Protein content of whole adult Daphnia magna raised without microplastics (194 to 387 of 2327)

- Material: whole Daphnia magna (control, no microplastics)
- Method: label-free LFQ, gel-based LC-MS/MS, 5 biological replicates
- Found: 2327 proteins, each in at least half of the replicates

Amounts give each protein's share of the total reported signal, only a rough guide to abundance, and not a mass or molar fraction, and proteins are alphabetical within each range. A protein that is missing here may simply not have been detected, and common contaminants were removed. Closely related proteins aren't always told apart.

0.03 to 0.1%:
Gene or accession,Protein name
A0A0N7ZMP9,40S ribosomal protein S9
A0A0N8AKQ3,Putative Brain chitinase and chia
A0A0N8BNF5,CUB domain-containing protein
A0A0N8CXR8,XendoU domain-containing protein
A0A0P4WPD6,60S ribosomal protein L31
A0A0P4YX17,Tubulin alpha chain
A0A0P4Z1Q5,Ezrin-moesin-radixin
A0A0P4Z2N6,Vitellogenin-1-like protein
A0A0P4ZNF2,VCBS repeat-containing protein
A0A0P4ZQJ6,"Cytochrome c1, heme protein, mitochondrial"
A0A0P4ZSW0,Hydroxysteroid dehydrogenase protein 2
A0A0P5AQE4,"Fumarate hydratase, mitochondrial"
A0A0P5ASF6,Proteasome subunit alpha type
A0A0P5BB74,Nucleolar protein nop5
A0A0P5BRA7,Ribosomal protein L19
A0A0P5E0W0,60S ribosomal protein L18
A0A0P5EF90,Annexin A4
A0A0P5FQZ8,"Medium-chain specific acyl-CoA dehydrogenase, mitochondrial"
A0A0P5GAQ1,Zormin
A0A0P5GFJ6,Uncharacterized protein
A0A0P5HDQ7,Eukaryotic translation initiation factor 4 gamma
A0A0P5HEE0,Protease m1 zinc metalloprotease
A0A0P5HGN2,Zinc carboxypeptidase
A0A0P5HIJ7,40S ribosomal protein S17
A0A0P5HKY1,40S ribosomal protein S10
A0A0P5HLK7,Uncharacterized protein
A0A0P5HW76,Uncharacterized protein
A0A0P5IA27,Elongation factor 1-beta
A0A0P5J9K9,60S ribosomal protein L12
A0A0P5JF93,40S ribosomal protein S12
A0A0P5JI15,Plastin-2
A0A0P5JM48,60S ribosomal protein L36
A0A0P5JTJ6,"Threonine--tRNA ligase 2, cytoplasmic"
A0A0P5JVE1,"Spectrin beta chain, non-erythrocytic"
A0A0P5JWY0,Beta-galactosidase-1 protein 2
A0A0P5JZF2,Mpa13 allergen
A0A0P5K0K1,Aminopeptidase
A0A0P5K567,Uncharacterized protein
A0A0P5KI22,"Cytochrome c oxidase subunit 5B, mitochondrial"
A0A0P5LVM6,ATP-citrate synthase
A0A0P5N6F3,Serine protease P76
A0A0P5P7A9,Alcohol dehydrogenase class
A0A0P5PR11,Plasminogen activator inhibitor 1 RNA-binding protein
A0A0P5QD18,Uncharacterized protein
A0A0P5QE25,"Nascent polypeptide-associated complex subunit alpha, muscle-specific form"
A0A0P5QMY1,Angiotensin-converting enzyme
A0A0P5QZE6,Importin-5
A0A0P5RUK8,Phosphoglycerate mutase
A0A0P5TLU6,60S ribosomal protein L23
A0A0P5TPM5,"Alanine--tRNA ligase, cytoplasmic"
A0A0P5UE15,Alanine aminotransferase
A0A0P5ULQ0,Peptidyl-prolyl cis-trans isomerase
A0A0P5UMS0,"Dynein heavy chain 6, axonemal"
A0A0P5VJ05,Succinate--CoA ligase
A0A0P5WLA1,4-hydroxyphenylpyruvate dioxygenase
A0A0P5Y8F0,Prostaglandin reductase
A0A0P5YUU7,"C-1-tetrahydrofolate synthase, cytoplasmic"
A0A0P5YZJ3,40S ribosomal protein S19
A0A0P5ZBC1,"4-aminobutyrate aminotransferase, mitochondrial"
A0A0P5ZGX6,Bifunctional glutamate/proline--tRNA ligase
A0A0P5ZVU5,Valine--tRNA ligase
A0A0P6AEL6,T-complex protein 1 subunit gamma
A0A0P6CYW2,Uncharacterized protein
A0A0P6EA65,MICOS complex subunit MIC60
A0A0P6EAD4,Nucleolar kke/d repeat protein
A0A0P6GC84,Uncharacterized protein
APZ42_004663,Nucleosome assembly protein 1 1
APZ42_004897,40S ribosomal protein S2
APZ42_011031,D-Importin 7/RanBP7
APZ42_011455,60S ribosomal protein L10
APZ42_011576,Talin-2
APZ42_011608,rRNA 2-O-methyltransferase fibrillarin
APZ42_011832,Chitin deacetylase 9
APZ42_011850,Elongation factor 1-gamma
APZ42_012178,Cleavage stimulation factor 64 kDa subunit
APZ42_012307,Putative Cold-shock DNA-binding family protein
APZ42_012355,"Methylcrotonoyl-CoA carboxylase subunit alpha, mitochondrial"
APZ42_012416,NADH dehydrogenase 1 alpha subcomplex subunit 4
APZ42_013388,Putative Basement membrane-specific heparan sulfate proteoglycan core protein
APZ42_013793,Nidogen-1
APZ42_013994,Ribonuclease UK114
APZ42_014224,Glutathione S transferase E10
APZ42_015011,Leukotriene A(4) hydrolase
APZ42_015074,Microtubule-actin cross-linking factor 1
APZ42_015114,Filamin-B
APZ42_015735,HEAT shock protein beta-1
APZ42_016345,Aspartate aminotransferase
APZ42_016393,Seryl-tRNA synthetase
APZ42_016480,60S ribosomal protein L8
APZ42_016627,Aluminum tubes protein
APZ42_017257,"Cytochrome c oxidase subunit 6A, mitochondrial"
APZ42_017594,60S ribosomal protein L13a
APZ42_017595,26S proteasome non-ATPase regulatory subunit 1
APZ42_017599,Dolichyl-diphosphooligosaccharide--protein glycosyltransferase subunit 1
APZ42_017728,Alcohol dehydrogenase A
APZ42_017796,Succinate--CoA ligase
APZ42_017798,"Long-chain specific acyl-CoA dehydrogenase, mitochondrial"
APZ42_017956,Peptidylprolyl isomerase
APZ42_018207,Thioredoxin domain-containing protein
APZ42_018663,Fumarylacetoacetase
APZ42_018743,Far upstream element-binding protein 1
APZ42_018777,Glutamine gamma-glutamyltransferase K
APZ42_018874,Trypsin
APZ42_018876,Serine protease
APZ42_019005,Putative ETHE1 protein
APZ42_019186,Glycerol-3-phosphate dehydrogenase
APZ42_019399,Disulfide-isomerase A6 protein
APZ42_019565,T-complex protein 1 subunit zeta
APZ42_019847,Translocon-associated protein subunit delta
APZ42_020543,Asparaginyl-tRNA synthetase
APZ42_020965,Ras-related protein Rab-1A
APZ42_021384,"NADH-ubiquinone oxidoreductase 75 kDa subunit, mitochondrial"
APZ42_021474,Peroxiredoxin
APZ42_022226,Vinculin
APZ42_022333,Ferritin
APZ42_023120,Coatomer subunit alpha
APZ42_023702,Gal_mutarotas_2 domain-containing protein
APZ42_023900,Pept_C1 domain-containing protein
APZ42_024246,40S ribosomal protein SA
APZ42_024306,C-type lectin domain family 6 member A
APZ42_024488,Profilin
APZ42_024609,Myosin heavy chain
APZ42_025850,Phosphoethanolamine N-methyltransferase
APZ42_026095,Carboxypeptidase B2
APZ42_026324,Dolichyl-diphosphooligosaccharide--protein glycosyltransferase 48 kDa subunit
APZ42_026383,Maltase A6
APZ42_026441,Adenylyl cyclase-associated protein
APZ42_026897,Pyruvate dehydrogenase E1 component subunit beta
APZ42_027244,Gamma-adducin
APZ42_027247,Actin-interacting protein 1
APZ42_027369,Eukaryotic translation initiation factor 5A
APZ42_027466,Transaldolase
APZ42_028382,Prohibitin
APZ42_028389,Cytochrome b5
APZ42_028560,"Cytochrome c oxidase subunit 5A, mitochondrial"
APZ42_028670,40S ribosomal protein S7
APZ42_028862,Unconventional myosin-Ia
APZ42_028980,Cystathionine beta-synthase
APZ42_029148,Ferritin
APZ42_029558,ADP-ribosylation factor
APZ42_029677,Transforming growth factor-beta-induced protein Ig-H3
APZ42_030042,Serine/threonine-protein phosphatase 2A 65 kDa regulatory subunit A alpha
APZ42_030196,VWFD domain-containing protein
APZ42_030616,Glycogen debranching enzyme
APZ42_030742,Thioredoxin
APZ42_031664,"Acetyl-CoA acetyltransferase, cytosolic"
APZ42_031944,Malate dehydrogenase
APZ42_032294,Villin-1
APZ42_032932,Protein Z-dependent protease inhibitor
APZ42_033118,40S ribosomal protein S16
APZ42_033288,Protein quaking
APZ42_033976,Carboxypeptidase B
APZ42_034333,Cytosolic non-specific dipeptidase
cox2,Cytochrome c oxidase subunit 2
EOG090X01UY,Eukaryotic translation initiation factor 3 subunit B
EOG090X03U0,T-complex protein 1 subunit eta
EOG090X0BEK,F-ATPase gamma subunit
EOG090X0DNU,60S ribosomal protein L9
EOG090X0F8Y,EOG090X0F8Y
EOG090X0IZN,60S ribosomal protein L35a
EOG090X0LTV,Multifunctional methyltransferase subunit TRM112-like protein
OUZ56_002799,Reticulon-like protein
OUZ56_005018,Transgelin
OUZ56_013625,Glutathione S-transferase sigma4
OUZ56_014529,Thiosulfate sulfurtransferase/rhodanese domain-containing protein 1
OUZ56_019938,T-complex protein 1 subunit delta
OUZ56_029288,Poly(U)-specific endoribonuclease

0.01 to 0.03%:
Gene or accession,Description
A0A0N8B036,ATP synthase subunit
A0A0N8BVQ3,"4-aminobutyrate aminotransferase, mitochondrial"
A0A0N8DD73,Sarcalumenin
A0A0P5FDA1,Phosphoglucomutase-1 protein
A0A0P5FNH7,Arginine N-methyltransferase 8-B
A0A0P5I680,40S ribosomal protein S26
A0A0P5IWF1,Proliferation-associated protein 2G4
A0A0P5T6X0,Ubiquitin carboxyl-terminal hydrolase
A0A0P5YXE1,40S ribosomal protein S27
A0A0P6BR56,Prohibitin
A0A0P6GL54,"Procollagen-lysine,2-oxoglutarate 5-dioxygenase"
A0A162P819,Zinc finger CCHC domain-containing protein
APZ42,Acetyltransferase component of pyruvate dehydrogenase complex
APZ42_012706,Peptidylprolyl isomerase
APZ42_016083,"ATP synthase subunit O, mitochondrial"
APZ42_017709,Citrate synthase
APZ42_021265,C-type lectin CTL-galactose binding
APZ42_022278,Glutathione S-transferase Mu 3
APZ42_025127,Vitellogenin-1
APZ42_027627,Titin
APZ42_029472,Endocuticle structural glycoprotein SgAbd-1
APZ42_029884,Coronin
APZ42_030436,Troponin C
APZ42_030472,ATP-dependent RNA Helicase WM6
APZ42_030618,Hypoxia up-regulated protein 1
APZ42_032905,Tryptophan 5-hydroxylase 2
EOG090X08ST,Eukaryotic translation initiation factor 3 subunit C